**Uncharacterized protein YJL132W (YJL132W) in Saccharomyces cerevisiae**

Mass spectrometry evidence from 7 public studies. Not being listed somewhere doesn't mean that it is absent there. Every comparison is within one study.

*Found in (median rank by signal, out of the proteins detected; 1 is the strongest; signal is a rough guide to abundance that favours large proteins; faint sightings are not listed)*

- meiotic cells  rank 1800 of 2600 (1 study)
- cultured cells  rank 2400 of 3900 (3 studies, 630 to 2600)

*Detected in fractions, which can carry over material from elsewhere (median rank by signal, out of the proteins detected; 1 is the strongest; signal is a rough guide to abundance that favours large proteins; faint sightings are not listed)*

- cultured cells, vacuoles  rank 330 of 1200 (2 studies, 320 to 330)

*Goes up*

- nitrogen limitation (C/N 50) vs carbon limitation, in Saccharomyces cerevisiae chemostat cultures at dilution rate 0.2 per hour: 1.5-fold (n=2)